## Homo sapiens I3L4J1, vesicle-fusing ATPase

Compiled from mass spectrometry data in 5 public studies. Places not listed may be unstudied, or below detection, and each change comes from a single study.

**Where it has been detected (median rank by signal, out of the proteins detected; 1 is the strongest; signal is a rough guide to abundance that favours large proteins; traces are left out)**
- CD4+ T cells — #1500 of 4200 (1 study)
- semen — #1200 of 1800 (1 study)
- cultured cancer cells — #4200 of 8300 (1 study)

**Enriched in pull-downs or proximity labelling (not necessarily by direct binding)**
- E326K GCase pull-down vs empty vector control — anti-FLAG pull-downs from human Flp-In T-REx HEK293 cells inducibly expressing V5-FLAG-tagged GCase or empty vector — 4.3-fold (n=2)
- L444P GCase pull-down vs empty vector control — anti-FLAG pull-downs from human Flp-In T-REx HEK293 cells inducibly expressing V5-FLAG-tagged GCase or empty vector — 4.6-fold (n=2)
- GFP-VPS4a pull-down vs GFP control pull-down — anti-GFP pull-downs from human U2OS cells — quantified only in VPS4a bait (n=3)